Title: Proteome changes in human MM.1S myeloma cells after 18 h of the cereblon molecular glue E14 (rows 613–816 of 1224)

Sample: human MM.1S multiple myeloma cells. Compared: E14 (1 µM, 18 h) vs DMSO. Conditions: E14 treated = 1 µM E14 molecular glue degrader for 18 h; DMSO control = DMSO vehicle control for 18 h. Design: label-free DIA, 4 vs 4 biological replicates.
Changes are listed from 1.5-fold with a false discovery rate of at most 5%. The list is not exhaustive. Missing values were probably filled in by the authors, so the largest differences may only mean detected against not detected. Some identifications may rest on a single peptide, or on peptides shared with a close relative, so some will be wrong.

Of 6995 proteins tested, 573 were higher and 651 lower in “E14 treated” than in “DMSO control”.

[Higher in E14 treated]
tRNA (adenine(58)-N(1))-methyltransferase, mitochondrial (TRMT61B) [Q9BVS5]: 1.8x, 4/4 agree; 45 kDa calcium-binding protein (SDF4) [Q9BRK5]: 1.8x, 4/4 agree; Isocitrate dehydrogenase [NAD] subunit beta, mitochondrial (IDH3B) [O43837]: 1.8x, 4/4 agree; Serum paraoxonase/arylesterase 2 (PON2) [Q15165]: 1.8x, 4/4 agree; Small ribosomal subunit protein mS25 (MRPS25) [P82663]: 1.8x, 4/4 agree; Thymidine kinase 2, mitochondrial (TK2) [O00142]: 1.8x, 4/4 agree; Alpha-mannosidase 2 (MAN2A1) [Q16706]: 1.8x, 4/4 agree; Protein FosB (FOSB) [P53539]: 1.8x, 4/4 agree; Oligoribonuclease, mitochondrial (REXO2) [Q9Y3B8]: 1.8x, 4/4 agree; Protein preY, mitochondrial (PYURF) [Q96I23]: 1.8x, 4/4 agree; Large ribosomal subunit protein bL21m (MRPL21) [Q7Z2W9]: 1.8x, 4/4 agree; Small ribosomal subunit protein mS27 (MRPS27) [Q92552]: 1.8x, 4/4 agree; Alpha-aminoadipic semialdehyde synthase, mitochondrial (AASS) [Q9UDR5]: 1.8x, 4/4 agree; Ubiquinol-cytochrome c reductase complex assembly factor 2 (UQCC2) [Q9BRT2]: 1.8x, 4/4 agree; Proteasome subunit beta type-5 (PSMB5) [P28074]: 1.8x, 4/4 agree; Peptidyl-prolyl cis-trans isomerase B (PPIB) [P23284]: 1.8x, 4/4 agree; Branched-chain alpha-ketoacid dehydrogenase kinase (BCKDK) [O14874]: 1.7x, 4/4 agree.
EGF domain-specific O-linked N-acetylglucosamine transferase (EOGT) [Q5NDL2]: 1.7x, 4/4 agree; ERO1-like protein beta (ERO1B) [Q86YB8]: 1.7x, 4/4 agree; Cysteine desulfurase (NFS1) [Q9Y697]: 1.7x, 4/4 agree; Three-prime repair exonuclease 1 (TREX1) [Q9NSU2]: 1.7x, 4/4 agree; D-beta-hydroxybutyrate dehydrogenase, mitochondrial (BDH1) [Q02338]: 1.7x, 4/4 agree; Biotinidase (BTD) [P43251]: 1.7x, 4/4 agree; ATP-dependent zinc metalloprotease YME1L1 (YME1L1) [Q96TA2]: 1.7x, 4/4 agree; Protein canopy homolog 3 (CNPY3) [Q9BT09]: 1.7x, 4/4 agree; Serine/threonine-protein phosphatase PGAM5, mitochondrial (PGAM5) [Q96HS1]: 1.7x, 4/4 agree; Ras-related protein Rab-8A (RAB8A/RAB8B) [P61006]: 1.7x, 4/4 agree; Protein disulfide-isomerase A6 (PDIA6) [Q15084]: 1.7x, 4/4 agree; Small ribosomal subunit protein uS17m (MRPS17) [Q9Y2R5]: 1.7x, 4/4 agree; Carnitine O-acetyltransferase (CRAT) [P43155]: 1.7x, 4/4 agree; Purine nucleoside phosphorylase (PNP) [P00491]: 1.7x, 4/4 agree; Catalase (CAT) [P04040]: 1.7x, 4/4 agree; Very long-chain specific acyl-CoA dehydrogenase, mitochondrial (ACADVL) [P49748]: 1.7x, 4/4 agree; Zinc finger protein 652 (ZNF652) [Q9Y2D9]: 1.7x, 4/4 agree.
Mitochondrial import inner membrane translocase subunit Tim10 B (TIMM10B) [Q9Y5J6]: 1.7x, 4/4 agree; Ubiquinone biosynthesis monooxygenase COQ6, mitochondrial (COQ6) [Q9Y2Z9]: 1.7x, 4/4 agree; Ras-related protein Rab-4A (RAB4A) [P20338]: 1.7x, 4/4 agree; Complement C4-A (C4A/C4B) [P0C0L4]: 1.7x, 4/4 agree; Thioredoxin domain-containing protein 12 (TXNDC12) [O95881]: 1.7x, 4/4 agree; Endoplasmic reticulum aminopeptidase 2 (ERAP2) [Q6P179]: 1.7x, 4/4 agree; Consortin (CNST) [Q6PJW8]: 1.7x, 4/4 agree; Small ribosomal subunit protein uS2m (MRPS2) [Q9Y399]: 1.7x, 4/4 agree; 2,4-dienoyl-CoA reductase [(3E)-enoyl-CoA-producing], mitochondrial (DECR1) [Q16698]: 1.7x, 4/4 agree; Mitochondrial glutamate carrier 1 (SLC25A22) [Q9H936]: 1.7x, 4/4 agree; Phosphoserine aminotransferase (PSAT1) [Q9Y617]: 1.7x, 4/4 agree; Dehydrogenase/reductase SDR family member 4 (DHRS4/DHRS4L1) [Q9BTZ2]: 1.7x, 4/4 agree; Protein disulfide-isomerase (P4HB) [P07237]: 1.7x, 4/4 agree; Large ribosomal subunit protein mL54 (MRPL54) [Q6P161]: 1.7x, 4/4 agree; Persulfide dioxygenase ETHE1, mitochondrial (ETHE1) [O95571]: 1.7x, 4/4 agree; Cytoplasmic dynein 1 intermediate chain 2 (DYNC1I2) [E7EQL5]: 1.7x, 4/4 agree; Large ribosomal subunit protein bL17m (MRPL17) [Q9NRX2]: 1.7x, 4/4 agree.
Bleomycin hydrolase (BLMH) [Q13867]: 1.7x, 4/4 agree; DnaJ homolog subfamily B member 11 (DNAJB11) [Q9UBS4]: 1.7x, 4/4 agree; Protein disulfide-isomerase A5 (PDIA5) [Q14554]: 1.7x, 4/4 agree; Large ribosomal subunit protein mL39 (MRPL39) [Q9NYK5]: 1.7x, 4/4 agree; Thioredoxin domain-containing protein 5 (TXNDC5) [Q8NBS9]: 1.7x, 4/4 agree; Regulator of microtubule dynamics protein 1 (RMDN1) [Q96DB5]: 1.7x, 4/4 agree; Mitochondrial import inner membrane translocase subunit Tim10 (TIMM10) [P62072]: 1.7x, 4/4 agree; Protein SREK1IP1 (SREK1IP1) [Q8N9Q2]: 1.7x, 4/4 agree; SRA stem-loop-interacting RNA-binding protein, mitochondrial (SLIRP) [Q9GZT3]: 1.7x, 4/4 agree; Peroxisomal multifunctional enzyme type 2 (HSD17B4) [P51659]: 1.7x, 4/4 agree; Glycogenin-1 (GYG1) [P46976]: 1.7x, 4/4 agree; Stromal cell-derived factor 2 (SDF2) [Q99470]: 1.7x, 4/4 agree; Short-chain specific acyl-CoA dehydrogenase, mitochondrial (ACADS) [P16219]: 1.7x, 4/4 agree; BolA-like protein 3 (BOLA3) [Q53S33]: 1.7x, 4/4 agree; Large ribosomal subunit protein uL29m (MRPL47) [Q9HD33]: 1.7x, 4/4 agree; GDH/6PGL endoplasmic bifunctional protein (H6PD) [O95479]: 1.7x, 4/4 agree; Transcriptional repressor CTCF (CTCF) [P49711]: 1.7x, 4/4 agree.
Protein NipSnap homolog 1 (NIPSNAP1) [Q9BPW8]: 1.7x, 4/4 agree; Acetyl-coenzyme A synthetase 2-like, mitochondrial (ACSS1) [Q9NUB1]: 1.7x, 4/4 agree; Complex III assembly factor LYRM7 (LYRM7) [Q5U5X0]: 1.7x, 4/4 agree; Large ribosomal subunit protein bL19m (MRPL19) [P49406]: 1.7x, 4/4 agree; Ragulator complex protein LAMTOR2 (LAMTOR2) [Q9Y2Q5]: 1.7x, 4/4 agree; Large ribosomal subunit protein mL46 (MRPL46) [Q9H2W6]: 1.7x, 4/4 agree; Large ribosomal subunit protein mL42 (MRPL42) [Q9Y6G3]: 1.7x, 4/4 agree; 4-aminobutyrate aminotransferase, mitochondrial (ABAT) [P80404]: 1.7x, 4/4 agree; Proteasome subunit beta type-1 (PSMB1) [P20618]: 1.7x, 4/4 agree; Methylmalonyl-CoA mutase, mitochondrial (MMUT) [P22033]: 1.7x, 4/4 agree; Ganglioside GM2 activator (GM2A) [P17900]: 1.7x, 4/4 agree; Phosphoserine phosphatase (PSPH) [P78330]: 1.7x, 4/4 agree; NAD-dependent protein deacetylase sirtuin-3, mitochondrial (SIRT3) [Q9NTG7]: 1.7x, 4/4 agree; MICOS complex subunit MIC25 (CHCHD6) [Q9BRQ6]: 1.7x, 4/4 agree; Oxaloacetate tautomerase FAHD2A, mitochondrial (FAHD2A/FAHD2B) [Q96GK7]: 1.7x, 4/4 agree; NADH dehydrogenase [ubiquinone] 1 alpha subcomplex assembly factor 4 (NDUFAF4) [Q9P032]: 1.7x, 4/4 agree; Large ribosomal subunit protein mL45 (MRPL45) [Q9BRJ2]: 1.7x, 4/4 agree.
Zinc finger protein 292 (ZNF292) [O60281]: 1.7x, 4/4 agree; Bifunctional methylenetetrahydrofolate dehydrogenase/cyclohydrolase, mitochondrial (MTHFD2) [P13995]: 1.7x, 4/4 agree; Corrinoid adenosyltransferase MMAB (MMAB) [Q96EY8]: 1.7x, 4/4 agree; Regucalcin (RGN) [Q15493]: 1.7x, 4/4 agree; Spermatogenesis-associated protein 20 (SPATA20) [Q8TB22]: 1.7x, 4/4 agree; Large ribosomal subunit protein uL2m (MRPL2) [Q5T653]: 1.7x, 4/4 agree; SH3 domain-binding glutamic acid-rich-like protein 2 (SH3BGRL2) [Q9UJC5]: 1.7x, 4/4 agree; Calcineurin B homologous protein 1 (CHP1) [Q99653]: 1.7x, 4/4 agree; Protein odr-4 homolog (ODR4) [Q5SWX8]: 1.7x, 4/4 agree; Isocitrate dehydrogenase [NAD] subunit alpha, mitochondrial (IDH3A) [P50213]: 1.7x, 4/4 agree; DNA damage-binding protein 2 (DDB2) [Q92466]: 1.7x, 4/4 agree; Trifunctional enzyme subunit alpha, mitochondrial (HADHA) [P40939]: 1.7x, 4/4 agree; Large ribosomal subunit protein mL64 (GADD45GIP1) [Q8TAE8]: 1.7x, 4/4 agree; NAD kinase 2, mitochondrial (NADK2) [Q4G0N4]: 1.7x, 4/4 agree; D-aminoacyl-tRNA deacylase 1 (DTD1) [Q8TEA8]: 1.7x, 4/4 agree; Endoplasmin (HSP90B1) [P14625]: 1.7x, 4/4 agree; Proteasome subunit alpha type-3 (PSMA3) [P25788]: 1.7x, 4/4 agree.

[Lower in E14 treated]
Steroid hormone receptor ERR1 (ESRRA) [P11474]: 1.9x, 4/4 agree; N-alpha-acetyltransferase 40 (NAA40) [Q86UY6]: 1.9x, 4/4 agree; Golgi-associated PDZ and coiled-coil motif-containing protein (GOPC) [Q9HD26]: 1.9x, 4/4 agree; DNA polymerase lambda (POLL) [Q9UGP5]: 1.9x, 4/4 agree; Transcription factor IIIA (GTF3A) [Q92664]: 1.9x, 4/4 agree; Protein kinase C epsilon type (PRKCE) [Q02156]: 1.9x, 4/4 agree; Kinesin-like protein KIF14 (KIF14) [Q15058]: 1.9x, 4/4 agree; SS18-like protein 2 (SS18L2) [Q9UHA2]: 1.9x, 4/4 agree; R3H domain-containing protein 4 (R3HDM4) [Q96D70]: 1.9x, 4/4 agree; Zinc finger and BTB domain-containing protein 44 (ZBTB44) [Q8NCP5]: 1.9x, 4/4 agree.
Serine palmitoyltransferase 1 (SPTLC1) [O15269]: 1.9x, 4/4 agree; Serine/threonine-protein phosphatase 2A 65 kDa regulatory subunit A beta isoform (PPP2R1B) [P30154]: 1.9x, 4/4 agree; YEATS domain-containing protein 2 (YEATS2) [Q9ULM3]: 1.9x, 4/4 agree; Fanconi anemia group I protein (FANCI) [Q9NVI1]: 1.9x, 4/4 agree; Homeobox-containing protein 1 (HMBOX1) [Q6NT76]: 1.9x, 4/4 agree; Cyclin-dependent kinase 1 (CDK1) [P06493]: 1.9x, 4/4 agree; Legumain (LGMN) [Q99538]: 1.9x, 4/4 agree; DNA dC->dU-editing enzyme APOBEC-3B (APOBEC3B) [Q9UH17]: 1.9x, 4/4 agree; Polycomb group RING finger protein 5 (PCGF5) [Q86SE9]: 1.9x, 4/4 agree; UDP-N-acetylglucosamine--peptide N-acetylglucosaminyltransferase 110 kDa subunit (OGT) [O15294]: 1.9x, 4/4 agree.
Integrin alpha-8 (ITGA8) [P53708]: 1.9x, 4/4 agree; Interferon-induced helicase C domain-containing protein 1 (IFIH1) [Q9BYX4]: 1.9x, 4/4 agree; Leupaxin (LPXN) [O60711]: 1.9x, 4/4 agree; Kinesin-like protein KIF2C (KIF2C) [Q99661]: 1.9x, 4/4 agree; Protein mono-ADP-ribosyltransferase PARP14 (PARP14) [Q460N5]: 1.9x, 4/4 agree; Separin (ESPL1) [Q14674]: 1.9x, 4/4 agree; Centrosomal protein of 55 kDa (CEP55) [Q53EZ4]: 1.9x, 4/4 agree; Transmembrane protein 135 (TMEM135) [Q86UB9]: 1.9x, 4/4 agree; Phosphatidylinositol 4,5-bisphosphate 3-kinase catalytic subunit gamma isoform (PIK3CG) [P48736]: 1.9x, 4/4 agree; Interleukin-6 receptor subunit beta (IL6ST) [P40189]: 1.9x, 4/4 agree.
tRNA selenocysteine 1-associated protein 1 (TRNAU1AP) [Q9NX07]: 1.9x, 4/4 agree; BRCA1-associated RING domain protein 1 (BARD1) [Q99728]: 1.9x, 4/4 agree; Transcription factor ETV6 (ETV6) [P41212]: 1.9x, 4/4 agree; Tapasin (TAPBP) [O15533]: 1.9x, 4/4 agree; Tyrosine-protein kinase Tec (TEC) [P42680]: 1.9x, 4/4 agree; SCL-interrupting locus protein (STIL) [Q15468]: 1.9x, 4/4 agree; 2-oxoglutarate and iron-dependent oxygenase JMJD4 (JMJD4) [Q9H9V9]: 1.9x, 4/4 agree; Cyclin-dependent kinases regulatory subunit 1 (CKS1B) [P61024]: 1.9x, 4/4 agree; DNA polymerase epsilon catalytic subunit A (POLE) [Q07864]: 1.9x, 4/4 agree; snRNA-activating protein complex subunit 2 (SNAPC2) [Q13487]: 1.9x, 4/4 agree.
Thymidine kinase, cytosolic (TK1) [P04183]: 1.9x, 4/4 agree; snRNA-activating protein complex subunit 4 (SNAPC4) [Q5SXM2]: 1.9x, 4/4 agree; NACHT, LRR and PYD domains-containing protein 1 (NLRP1) [Q9C000]: 1.9x, 4/4 agree; AN1-type zinc finger protein 6 (ZFAND6) [Q6FIF0]: 1.9x, 4/4 agree; RING finger and CHY zinc finger domain-containing protein 1 (RCHY1) [Q96PM5]: 1.9x, 4/4 agree; Putative pre-mRNA-splicing factor ATP-dependent RNA helicase DHX32 (DHX32) [Q7L7V1]: 1.9x, 4/4 agree; Cytoskeleton-associated protein 2 (CKAP2) [Q8WWK9]: 1.9x, 4/4 agree; SOSS complex subunit C (INIP) [Q9NRY2]: 1.8x, 4/4 agree; ATP-dependent DNA helicase Q4 (RECQL4) [O94761]: 1.8x, 4/4 agree; Cell division cycle 7-related protein kinase (CDC7) [O00311]: 1.8x, 4/4 agree.
Targeting protein for Xklp2 (TPX2) [Q9ULW0]: 1.8x, 4/4 agree; Poly [ADP-ribose] polymerase 2 (PARP2) [Q9UGN5]: 1.8x, 4/4 agree; FERM domain-containing protein 6 (FRMD6) [Q96NE9]: 1.8x, 4/4 agree; Tetratricopeptide repeat protein 4 (TTC4) [O95801]: 1.8x, 4/4 agree; Protein PIMREG (PIMREG) [Q9BSJ6]: 1.8x, 4/4 agree; Rho GTPase-activating protein 11A (ARHGAP11A) [Q6P4F7]: 1.8x, 4/4 agree; Ras GTPase-activating protein 4 (RASA4/RASA4B) [O43374]: 1.8x, 4/4 agree; Translation machinery-associated protein 7 (TMA7/TMA7B) [Q9Y2S6]: 1.8x, 4/4 agree; Up-regulator of cell proliferation (URGCP) [Q8TCY9]: 1.8x, 4/4 agree; SAC3 domain-containing protein 1 (SAC3D1) [A6NKF1]: 1.8x, 4/4 agree.
ETS-related transcription factor Elf-2 (ELF2) [Q15723]: 1.8x, 4/4 agree; Uridine-cytidine kinase 2 (UCK2/UCK1) [Q9BZX2]: 1.8x, 4/4 agree; Probable helicase senataxin (SETX) [Q7Z333]: 1.8x, 4/4 agree; Palmitoyl-protein thioesterase 1 (PPT1) [P50897]: 1.8x, 4/4 agree; Transmembrane protein 11, mitochondrial (TMEM11) [P17152]: 1.8x, 4/4 agree; Kinesin-like protein KIF16B (KIF16B) [Q96L93]: 1.8x, 4/4 agree; G/T mismatch-specific thymine DNA glycosylase (TDG) [Q13569]: 1.8x, 4/4 agree; OTU domain-containing protein 5 (OTUD5) [Q96G74]: 1.8x, 4/4 agree; Aryl hydrocarbon receptor nuclear translocator (ARNT) [P27540]: 1.8x, 4/4 agree; Histone-lysine N-methyltransferase NSD2 (NSD2) [O96028]: 1.8x, 4/4 agree.
E3 ubiquitin-protein ligase PPP1R11 (PPP1R11) [O60927]: 1.8x, 4/4 agree; Neuron navigator 1 (NAV1) [Q8NEY1]: 1.8x, 4/4 agree; AP-5 complex subunit sigma-1 (AP5S1) [Q9NUS5]: 1.8x, 4/4 agree; Mothers against decapentaplegic homolog 5 (SMAD5) [Q99717]: 1.8x, 4/4 agree; Dual specificity protein phosphatase 22 (DUSP22) [Q9NRW4]: 1.8x, 4/4 agree; Coiled-coil domain-containing protein 14 (CCDC14) [Q49A88]: 1.8x, 4/4 agree; Syndecan-1 (SDC1) [P18827]: 1.8x, 4/4 agree; TOX high mobility group box family member 2 (TOX2) [Q96NM4]: 1.8x, 4/4 agree; tRNA N(3)-cytidine methyltransferase METTL2B (METTL2B/METTL2A) [Q6P1Q9]: 1.8x, 4/4 agree; Hyaluronan mediated motility receptor (HMMR) [O75330]: 1.8x, 4/4 agree.
Condensin-2 complex subunit G2 (NCAPG2) [Q86XI2]: 1.8x, 4/4 agree; Genetic suppressor element 1 (GSE1) [Q14687]: 1.8x, 4/4 agree; Protein phosphatase 1 regulatory subunit 12C (PPP1R12C) [K7EL81]: 1.8x, 4/4 agree; Lymphoid enhancer-binding factor 1 (LEF1) [Q9UJU2]: 1.8x, 4/4 agree; Tumor necrosis factor alpha-induced protein 3 (TNFAIP3) [P21580]: 1.8x, 4/4 agree; Transcription factor RelB (RELB) [Q01201]: 1.8x, 4/4 agree; CDK5 regulatory subunit-associated protein 2 (CDK5RAP2) [Q96SN8]: 1.8x, 4/4 agree; Arginine/serine-rich protein 1 (RSRP1) [Q9BUV0]: 1.8x, 4/4 agree; F-box only protein 46 (FBXO46) [Q6PJ61]: 1.8x, 4/4 agree; Kinetochore protein Spc24 (SPC24) [Q8NBT2]: 1.8x, 4/4 agree.
FERM domain-containing protein 8 (FRMD8) [Q9BZ67]: 1.8x, 4/4 agree; Selenocysteine insertion sequence-binding protein 2-like (SECISBP2L) [Q93073]: 1.8x, 4/4 agree; Rho GTPase-activating protein 6 (ARHGAP6) [O43182]: 1.8x, 4/4 agree; La-related protein 4 (LARP4) [Q71RC2]: 1.8x, 4/4 agree; Tonsoku-like protein (TONSL) [Q96HA7]: 1.8x, 4/4 agree; Integrin beta-7 (ITGB7) [P26010]: 1.8x, 4/4 agree; Mitogen-activated protein kinase kinase kinase 9 (MAP3K9/MAP3K10) [P80192]: 1.8x, 4/4 agree; Adenylate kinase isoenzyme 6 (AK6) [Q9Y3D8]: 1.8x, 4/4 agree; Transcription cofactor vestigial-like protein 4 (VGLL4) [Q14135]: 1.8x, 4/4 agree; Protein mono-ADP-ribosyltransferase PARP10 (PARP10) [Q53GL7]: 1.8x, 4/4 agree.
Receptor-interacting serine/threonine-protein kinase 3 (RIPK3) [Q9Y572]: 1.8x, 4/4 agree; Sister chromatid cohesion protein DCC1 (DSCC1) [Q9BVC3]: 1.8x, 4/4 agree.